Title: tia1l Cytotoxic granule-associated RNA-binding protein 1,-like, Danio rerio

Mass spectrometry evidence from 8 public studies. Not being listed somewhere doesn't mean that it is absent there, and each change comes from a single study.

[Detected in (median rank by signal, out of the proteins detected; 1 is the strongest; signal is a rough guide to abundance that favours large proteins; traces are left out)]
• PAC2 cells	#580 of 6400 (1 study)
• endothelial cells	#400 of 2000 (1 study)
• larva	#1200 of 3700 (2 studies, 560 to 1800)
• larval trunk	#1500 of 5700 (1 study)
• embryo	#960 of 1500 (1 study)
• atrium	#2000 of 5300 (1 study)
• ventricle	#2000 of 5000 (1 study)
• eye	#1600 of 2700 (1 study)

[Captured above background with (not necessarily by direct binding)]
• BONCAT (DBCO-agarose click) pull-downs from whole zebrafish larvae; AHA-labeled (4 mM, 48 h) vs unlabeled control: 12-fold (n=3)